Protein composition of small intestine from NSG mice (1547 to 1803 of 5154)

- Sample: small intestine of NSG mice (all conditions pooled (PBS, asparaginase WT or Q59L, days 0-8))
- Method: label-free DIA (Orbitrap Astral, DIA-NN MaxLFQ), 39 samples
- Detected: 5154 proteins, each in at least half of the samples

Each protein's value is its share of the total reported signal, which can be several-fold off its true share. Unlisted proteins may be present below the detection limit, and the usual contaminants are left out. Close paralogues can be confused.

- Arhgef1 (Rho guanine nucleotide exchange factor 1) [Q61210]  0.013%
- Srp72 (Signal recognition particle subunit SRP72) [F8VQC1]  0.013%
- Rap1b (Ras-related protein Rap-1b) [Q99JI6]  0.013%
- Ncbp1 (Nuclear cap-binding protein subunit 1) [Q3UYV9]  0.013%
- Stt3b (Dolichyl-diphosphooligosaccharide--protein glycosyltransferase subunit STT3B) [Q3TDQ1]  0.013%
- Ndufs6 (NADH dehydrogenase [ubiquinone] iron-sulfur protein 6, mitochondrial) [P52503]  0.013%
- Znf574 (Zinc finger protein 574) [Q8BY46]  0.013%
- Sec24d (SEC24 homolog D, COPII coat complex component) [Q6NXL1]  0.013%
- Pmpca (Mitochondrial-processing peptidase subunit alpha) [Q9DC61]  0.013%
- Cops4 (COP9 signalosome complex subunit 4) [O88544]  0.013%
- Dek (Protein DEK) [Q7TNV0]  0.013%
- Sra1 (Steroid receptor RNA activator 1) [Q80VJ2]  0.013%
- Aldh1a2 (Retinal dehydrogenase 2) [Q62148]  0.013%
- Ugt1a7 (UDP-glucuronosyltransferase 1A7) [Q6ZQM8]  0.013%
- Eif2ak2 (Interferon-induced, double-stranded RNA-activated protein kinase) [Q03963]  0.013%
- Chga (Chromogranin-A) [P26339]  0.013%
- Alyref (THO complex subunit 4) [O08583]  0.013%
- Baiap2l1 (BAR/IMD domain-containing adapter protein 2-like 1) [Q9DBJ3]  0.013%
- Epb41 (Protein 4.1) [P48193]  0.013%
- Sec61a1 (Protein transport protein Sec61 subunit alpha isoform 1) [P61620]  0.013%
- Ensa (Alpha-endosulfine) [P60840]  0.013%
- Gbp7 (Guanylate-binding protein 7) [Q91Z40]  0.013%
- Gstm2 (Glutathione S-transferase Mu 2) [P15626]  0.013%
- Dhx58 (ATP-dependent RNA helicase DHX58) [Q99J87]  0.013%
- Kpna3 (Importin subunit alpha-4) [O35344]  0.013%
- Rbbp9 (Serine hydrolase RBBP9) [O88851]  0.013%
- Itgb1 (Integrin beta-1) [P09055]  0.013%
- Gdpd1 (Lysophospholipase D GDPD1) [Q9CRY7]  0.013%
- Clip2 (CAP-Gly domain-containing linker protein 2) [Q9Z0H8]  0.013%
- Get3 (ATPase GET3) [O54984]  0.013%
- Manf (Mesencephalic astrocyte-derived neurotrophic factor) [Q9CXI5]  0.013%
- Abcf2 (ATP-binding cassette sub-family F member 2) [Q99LE6]  0.013%
- Ppfibp2 (Liprin-beta-2) [O35711]  0.013%
- Rpl35 (Large ribosomal subunit protein uL29) [Q6ZWV7]  0.013%
- Pyroxd2 (Pyridine nucleotide-disulfide oxidoreductase domain-containing protein 2) [Q3U4I7]  0.013%
- Nostrin (Nostrin) [Q6WKZ7]  0.013%
- Galnt7 (N-acetylgalactosaminyltransferase 7) [Q80VA0]  0.013%
- Ddah1 (N(G),N(G)-dimethylarginine dimethylaminohydrolase 1) [Q9CWS0]  0.013%
- Gfm1 (Elongation factor G, mitochondrial) [Q8K0D5]  0.013%
- Ugt2b34 (UDP-glucuronosyltransferase) [Q8K154]  0.013%
- Gopc (Golgi-associated PDZ and coiled-coil motif-containing protein) [Q8BH60]  0.013%
- Napg (Gamma-soluble NSF attachment protein) [Q9CWZ7]  0.013%
- Chchd7 (Coiled-coil-helix-coiled-coil-helix domain-containing protein 7) [Q8K2Q5]  0.013%
- Gbp9 (Guanylate-binding protein 9) [Q8BTS3]  0.013%
- Irgm2 (Immunity-related GTPase family M protein 2) [A0A140LIF8]  0.013%
- Cisd2 (CDGSH iron-sulfur domain-containing protein 2) [Q9CQB5]  0.013%
- Slc25a11 (Mitochondrial 2-oxoglutarate/malate carrier protein) [Q9CR62]  0.013%
- Ube3a (Ubiquitin-protein ligase E3A) [O08759]  0.013%
- Htt (Huntingtin) [P42859]  0.013%
- Bag6 (Large proline-rich protein BAG6) [Q9Z1R2]  0.013%
- Dhfr (Dihydrofolate reductase) [P00375]  0.013%
- Scg2 (Secretogranin-2) [Q03517]  0.013%
- Ilf3 (Interleukin enhancer-binding factor 3) [Q9Z1X4]  0.013%
- Lct (Lactase/phlorizin hydrolase) [F8VPT3]  0.013%
- Lamb2 (Laminin subunit beta-2) [Q61292]  0.013%
- Lancl1 (Glutathione S-transferase LANCL1) [O89112]  0.013%
- Ssrp1 (FACT complex subunit SSRP1) [Q08943]  0.013%
- Ace (Angiotensin-converting enzyme) [P09470]  0.013%
- Orm1 (Alpha-1-acid glycoprotein 1) [Q60590]  0.013%
- Hypk (Huntingtin-interacting protein K) [Q9CR41]  0.013%
- Ddx39a (ATP-dependent RNA helicase DDX39A) [Q8VDW0]  0.013%
- Srsf2 (Serine/arginine-rich splicing factor 2) [Q62093]  0.013%
- Mtap (S-methyl-5'-thioadenosine phosphorylase) [Q9CQ65]  0.013%
- Polr1d (DNA-directed RNA polymerases I and III subunit RPAC2) [P97304]  0.013%
- Itih3 (Inter-alpha-trypsin inhibitor heavy chain H3) [Q61704]  0.013%
- Col4a2 (Collagen alpha-2(IV) chain) [P08122]  0.013%
- Kiaa0319l (Dyslexia-associated protein KIAA0319-like protein) [Q8K135]  0.013%
- Dnajc16 (DnaJ homolog subfamily C member 16) [Q80TN4]  0.013%
- Hid1 (Protein HID1) [Q8R1F6]  0.013%
- Jup (Junction plakoglobin) [Q02257]  0.013%
- Cops3 (COP9 signalosome complex subunit 3) [O88543]  0.013%
- Cox16 (Cytochrome c oxidase assembly protein COX16 homolog, mitochondrial) [Q9CR63]  0.013%
- Poldip2 (Polymerase delta-interacting protein 2) [Q91VA6]  0.013%
- Acy3 (N-acyl-aromatic-L-amino acid amidohydrolase (carboxylate-forming)) [Q91XE4]  0.013%
- Nup155 (Nuclear pore complex protein Nup155) [Q99P88]  0.012%
- Xpo7 (Exportin-7) [Q9EPK7]  0.012%
- Cd2bp2 (CD2 antigen cytoplasmic tail-binding protein 2) [Q9CWK3]  0.012%
- Ubxn7 (UBX domain-containing protein 7) [Q6P5G6]  0.012%
- Rras2 (Ras-related protein R-Ras2) [P62071]  0.012%
- Nid2 (Nidogen-2) [O88322]  0.012%
- Nrdc (Nardilysin) [Q8BHG1]  0.012%
- Larp4b (La-related protein 4B) [Q6A0A2]  0.012%
- Eef1e1 (Eukaryotic translation elongation factor 1 epsilon-1) [Q9D1M4]  0.012%
- Armc10 (Armadillo repeat-containing protein 10) [Q9D0L7]  0.012%
- Ybx1 (Y-box-binding protein 1) [P62960]  0.012%
- Slc25a1 (Tricarboxylate transport protein, mitochondrial) [Q8JZU2]  0.012%
- Crk (Adapter molecule crk) [Q64010]  0.012%
- Ppp1ca (Serine/threonine-protein phosphatase PP1-alpha catalytic subunit) [P62137]  0.012%
- Pcca (Propionyl-CoA carboxylase alpha chain, mitochondrial) [Q91ZA3]  0.012%
- Psmg3 (Proteasome assembly chaperone 3) [Q9CZH3]  0.012%
- Ifih1 (Interferon-induced helicase C domain-containing protein 1) [Q8R5F7]  0.012%
- Acsl1 (Long-chain-fatty-acid--CoA ligase 1) [P41216]  0.012%
- Hnrnph2 (Heterogeneous nuclear ribonucleoprotein H2) [P70333]  0.012%
- Slc3a1 (Amino acid transporter heavy chain SLC3A1) [Q91WV7]  0.012%
- Cul2 (Cullin-2) [Q9D4H8]  0.012%
- Ifit1bl1 (Interferon induced protein with tetratricpeptide repeats 1B like 1) [D3Z6F0]  0.012%
- Mrtfb (Myocardin-related transcription factor B) [P59759]  0.012%
- Col12a1 (Collagen alpha-1(XII) chain) [Q60847]  0.012%
- Septin5 (Septin-5) [Q9Z2Q6]  0.012%
- Tbrg4 (FAST kinase domain-containing protein 4) [Q91YM4]  0.012%
- Mrpl22 (Large ribosomal subunit protein uL22m) [Q8BU88]  0.012%
- Aacs (Acetoacetyl-CoA synthetase) [Q9D2R0]  0.012%
- Smndc1 (Survival of motor neuron-related-splicing factor 30) [Q8BGT7]  0.012%
- Rasal2 (RAS protein activator like 2) [E9PW37]  0.012%
- Aspscr1 (Tether containing UBX domain for GLUT4) [Q8VBT9]  0.012%
- Mrpl4 (Large ribosomal subunit protein uL4m) [Q9DCU6]  0.012%
- Pip4k2a (Phosphatidylinositol 5-phosphate 4-kinase type-2 alpha) [O70172]  0.012%
- Mrpl18 (Large ribosomal subunit protein uL18m) [Q9CQL5]  0.012%
- Ppp1r12b (Protein phosphatase 1 regulatory subunit 12B) [Q8BG95]  0.012%
- Ube2l3 (Ubiquitin-conjugating enzyme E2 L3) [P68037]  0.012%
- Hnrnpdl (Heterogeneous nuclear ribonucleoprotein D-like) [Q9Z130]  0.012%
- Col18a1 (Collagen alpha-1(XVIII) chain) [P39061]  0.012%
- Capzb (F-actin-capping protein subunit beta) [P47757]  0.012%
- Gstt2 (Glutathione S-transferase theta-2) [Q61133]  0.012%
- Ifi47 (GTP-binding protein) [Q61635]  0.012%
- Nmt1 (Glycylpeptide N-tetradecanoyltransferase 1) [O70310]  0.012%
- Myo1b (Unconventional myosin-Ib) [P46735]  0.012%
- Gak (Cyclin-G-associated kinase) [Q99KY4]  0.012%
- Dlg1 (Disks large homolog 1) [Q811D0]  0.012%
- Erlin1 (Erlin-1) [Q91X78]  0.012%
- Rhoa (Transforming protein RhoA) [Q9QUI0]  0.012%
- Ash2l (Set1/Ash2 histone methyltransferase complex subunit ASH2) [Q91X20]  0.012%
- Cisd1 (CDGSH iron-sulfur domain-containing protein 1) [Q91WS0]  0.012%
- Syap1 (Synapse-associated protein 1) [Q9D5V6]  0.012%
- Stau1 (Double-stranded RNA-binding protein Staufen homolog 1) [Q9Z108]  0.012%
- Kdm5b (Lysine-specific demethylase 5B) [Q80Y84]  0.012%
- Retsat (All-trans-retinol 13,14-reductase) [Q64FW2]  0.012%
- Oas3 (2'-5'-oligoadenylate synthase 3) [Q8VI93]  0.012%
- Itga5 (Integrin alpha-5) [P11688]  0.012%
- Clta (Clathrin light chain A) [O08585]  0.012%
- Triap1 (TP53-regulated inhibitor of apoptosis 1) [Q9D8Z2]  0.012%
- Cst3 (Cystatin-C) [P21460]  0.012%
- Nucb2 (Nucleobindin-2) [P81117]  0.012%
- Rdh7 (Retinol dehydrogenase 7) [O88451]  0.012%
- Prkcd (Protein kinase C delta type) [P28867]  0.012%
- Copg2 (Coatomer subunit gamma-2) [Q9QXK3]  0.012%
- Adh6a (Alcohol dehydrogenase 6A (class V)) [E9Q5Z6]  0.012%
- Vps26b (Vacuolar protein sorting-associated protein 26B) [Q8C0E2]  0.012%
- Pc (Pyruvate carboxylase, mitochondrial) [Q05920]  0.012%
- Ddx42 (ATP-dependent RNA helicase DDX42) [Q810A7]  0.012%
- Umps (Uridine 5'-monophosphate synthase) [P13439]  0.012%
- Ctsz (Cathepsin Z) [Q9WUU7]  0.012%
- Ppp2r2a (Serine/threonine-protein phosphatase 2A 55 kDa regulatory subunit B alpha isoform) [Q6P1F6]  0.012%
- Cyp51a1 (Lanosterol 14-alpha demethylase) [Q8K0C4]  0.012%
- Rmdn3 (Regulator of microtubule dynamics protein 3) [Q3UJU9]  0.012%
- Gsdme (Gasdermin-E) [Q9Z2D3]  0.012%
- Hsd17b13 (17-beta-hydroxysteroid dehydrogenase 13) [Q8VCR2]  0.012%
- Nop56 (Nucleolar protein 56) [Q9D6Z1]  0.012%
- Cnot3 (CCR4-NOT transcription complex subunit 3) [Q8K0V4]  0.012%
- Ndufa12 (NADH dehydrogenase [ubiquinone] 1 alpha subcomplex subunit 12) [Q7TMF3]  0.012%
- Hectd3 (E3 ubiquitin-protein ligase HECTD3) [Q3U487]  0.012%
- Atp13a1 (Endoplasmic reticulum transmembrane helix translocase) [Q9EPE9]  0.012%
- Gpaa1 (GPI-anchor transamidase component GPAA1) [Q9WTK3]  0.012%
- Xrn2 (5'-3' exoribonuclease 2) [Q9DBR1]  0.012%
- Dsc2 (Desmocollin-2) [P55292]  0.012%
- Bag2 (BAG family molecular chaperone regulator 2) [Q91YN9]  0.012%
- Itpk1 (Inositol-tetrakisphosphate 1-kinase) [Q8BYN3]  0.012%
- Irf2bp2 (Interferon regulatory factor 2-binding protein 2) [E9Q1P8]  0.012%
- Neu1 (Sialidase-1) [O35657]  0.012%
- Fbp1 (Fructose-1,6-bisphosphatase 1) [Q9QXD6]  0.012%
- Map2k1 (Dual specificity mitogen-activated protein kinase kinase 1) [P31938]  0.012%
- Gng12 (Guanine nucleotide-binding protein G(I)/G(S)/G(O) subunit gamma-12) [Q9DAS9]  0.012%
- Cse1l (Exportin-2) [Q9ERK4]  0.012%
- Iws1 (Protein IWS1 homolog) [Q8C1D8]  0.012%
- Csnk2a2 (Casein kinase II subunit alpha') [O54833]  0.012%
- Mrps27 (Small ribosomal subunit protein mS27) [Q8BK72]  0.012%
- Pdlim4 (PDZ and LIM domain protein 4) [P70271]  0.012%
- Rpl21 (Large ribosomal subunit protein eL21) [O09167]  0.012%
- Fetub (Fetuin-B) [Q9QXC1]  0.012%
- Cfb (Complement factor B) [P04186]  0.012%
- Atp6v1b2 (V-type proton ATPase subunit B, brain isoform) [P62814]  0.012%
- Akap1 (A-kinase anchor protein 1, mitochondrial) [O08715]  0.012%
- Golga3 (Golgin subfamily A member 3) [P55937]  0.012%
- Cadm3 (Cell adhesion molecule 3) [Q99N28]  0.012%
- Akr1e2 (1,5-anhydro-D-fructose reductase) [Q9DCT1]  0.012%
- Mcm4 (DNA replication licensing factor MCM4) [P49717]  0.012%
- Mtx2 (Metaxin-2) [O88441]  0.012%
- Snap29 (Synaptosomal-associated protein 29) [Q9ERB0]  0.012%
- Snrnp40 (U5 small nuclear ribonucleoprotein 40 kDa protein) [Q6PE01]  0.012%
- Ehd2 (EH domain-containing protein 2) [Q8BH64]  0.012%
- Dnajb1 (DnaJ homolog subfamily B member 1) [Q9QYJ3]  0.012%
- Dpp7 (Dipeptidyl peptidase 2) [Q9ET22]  0.012%
- Srrt (Serrate RNA effector molecule homolog) [Q99MR6]  0.011%
- Dnajc7 (DnaJ homolog subfamily C member 7) [Q9QYI3]  0.011%
- Tnc (Tenascin) [Q80YX1]  0.011%
- Naa50 (N-alpha-acetyltransferase 50) [Q6PGB6]  0.011%
- Gga1 (ADP-ribosylation factor-binding protein GGA1) [Q8R0H9]  0.011%
- Tor1aip2 (Torsin-1A-interacting protein 2) [Q8BYU6]  0.011%
- Zc3hav1 (Zinc finger CCCH-type antiviral protein 1) [Q3UPF5]  0.011%
- Frg1 (Protein FRG1) [P97376]  0.011%
- Myo5a (Unconventional myosin-Va) [Q99104]  0.011%
- Ppp6r3 (Serine/threonine-protein phosphatase 6 regulatory subunit 3) [Q922D4]  0.011%
- Dkc1 (H/ACA ribonucleoprotein complex subunit DKC1) [Q9ESX5]  0.011%
- Rbm27 (RNA-binding protein 27) [Q5SFM8]  0.011%
- Prkar1a (cAMP-dependent protein kinase type I-alpha regulatory subunit) [Q9DBC7]  0.011%
- Nagk (N-acetyl-D-glucosamine kinase) [Q9QZ08]  0.011%
- Araf (Serine/threonine-protein kinase A-Raf) [P04627]  0.011%
- Rpl12 (Large ribosomal subunit protein uL11) [P35979]  0.011%
- Ddc (Aromatic-L-amino-acid decarboxylase) [O88533]  0.011%
- Emd (Emerin) [O08579]  0.011%
- Sh3gl1 (Endophilin-A2) [Q62419]  0.011%
- Plbd1 (Phospholipase B-like 1) [Q8VCI0]  0.011%
- Irf2bpl (Probable E3 ubiquitin-protein ligase IRF2BPL) [Q8K3X4]  0.011%
- Gimap4 (GTPase IMAP family member 4) [Q99JY3]  0.011%
- Lmod1 (Leiomodin-1) [Q8BVA4]  0.011%
- Lrrc40 (Leucine-rich repeat-containing protein 40) [Q9CRC8]  0.011%
- Smtn (Smoothelin) [Q921U8]  0.011%
- Pkp2 (Plakophilin-2) [Q9CQ73]  0.011%
- Mcfd2 (Multiple coagulation factor deficiency protein 2 homolog) [Q8K5B2]  0.011%
- Abat (4-aminobutyrate aminotransferase, mitochondrial) [P61922]  0.011%
- Nup205 (Nucleoporin 205) [B9EJ54]  0.011%
- Clu (Clusterin) [Q06890]  0.011%
- Snrpb2 (U2 small nuclear ribonucleoprotein B'') [Q9CQI7]  0.011%
- Acss2 (Acetyl-coenzyme A synthetase, cytoplasmic) [Q9QXG4]  0.011%
- Zc3h18 (Zinc finger CCCH domain-containing protein 18) [Q0P678]  0.011%
- Coq4 (Ubiquinone biosynthesis protein COQ4 homolog, mitochondrial) [Q8BGB8]  0.011%
- Casz1 (Zinc finger protein castor homolog 1) [Q9CWL2]  0.011%
- Stxbp2 (Syntaxin-binding protein 2) [Q64324]  0.011%
- Adh4 (All-trans-retinol dehydrogenase [NAD(+)] ADH4) [Q9QYY9]  0.011%
- Vps13c (Intermembrane lipid transfer protein VPS13C) [Q8BX70]  0.011%
- Ttll12 (Tubulin--tyrosine ligase-like protein 12) [Q3UDE2]  0.011%
- Crat (Carnitine O-acetyltransferase) [P47934]  0.011%
- Pspc1 (Paraspeckle component 1) [Q8R326]  0.011%
- Sart1 (U4/U6.U5 tri-snRNP-associated protein 1) [Q9Z315]  0.011%
- Stat3 (Signal transducer and activator of transcription 3) [P42227]  0.011%
- Cavin3 (Caveolae-associated protein 3) [Q91VJ2]  0.011%
- Parva (Alpha-parvin) [Q9EPC1]  0.011%
- Tom1l2 (TOM1-like protein 2) [Q5SRX1]  0.011%
- Synpo (Synaptopodin) [Q8CC35]  0.011%
- Bcl7c (B-cell CLL/lymphoma 7 protein family member C) [O08664]  0.011%
- Zbp1 (Z-DNA-binding protein 1) [Q9QY24]  0.011%
- Casp8 (Caspase-8) [O89110]  0.011%
- Hexim1 (Protein HEXIM1) [Q8R409]  0.011%
- Ncam1 (Neural cell adhesion molecule 1) [P13595]  0.011%
- Atxn2l (Ataxin-2-like protein) [Q7TQH0]  0.011%
- Fermt2 (Fermitin family homolog 2) [Q8CIB5]  0.011%
- Tln2 (Talin-2) [Q71LX4]  0.011%
- Rab8a (Ras-related protein Rab-8A) [P55258]  0.011%
- Mrpl13 (Large ribosomal subunit protein uL13m) [Q9D1P0]  0.011%
- Anks4b (Ankyrin repeat and SAM domain-containing protein 4B) [Q8K3X6]  0.011%
- Oas1a (2'-5'-oligoadenylate synthase 1A) [P11928]  0.011%
- Akap8 (A-kinase anchor protein 8) [Q9DBR0]  0.011%
- Tnxb (Tenascin XB) [A0A5F8MPH8]  0.011%
- Try5/Try4 (Trypsin-5) [Q9QUK9]  0.011%
- Prpsap1 (Phosphoribosyl pyrophosphate synthase-associated protein 1) [Q9D0M1]  0.011%
- Chordc1 (Cysteine and histidine-rich domain-containing protein 1) [Q9D1P4]  0.011%
- Psmd5 (26S proteasome non-ATPase regulatory subunit 5) [Q8BJY1]  0.011%
- Ilf2 (Interleukin enhancer-binding factor 2) [Q9CXY6]  0.011%
- Aip (AH receptor-interacting protein) [O08915]  0.011%
- Filip1l (Filamin A-interacting protein 1-like) [Q6P6L0]  0.011%
- Gnpnat1 (Glucosamine 6-phosphate N-acetyltransferase) [Q9JK38]  0.011%
- Sart3 (Spliceosome associated factor 3, U4/U6 recycling protein) [Q9JLI8]  0.011%
- Cluh (Clustered mitochondria protein homolog) [Q5SW19]  0.011%
- Sf3a3 (Splicing factor 3A subunit 3) [Q9D554]  0.011%
- Clic6 (Chloride intracellular channel protein 6) [Q8BHB9]  0.011%
- Cox6c (Cytochrome c oxidase subunit 6C) [Q9CPQ1]  0.011%
- Ccs (Copper chaperone for superoxide dismutase) [Q9WU84]  0.011%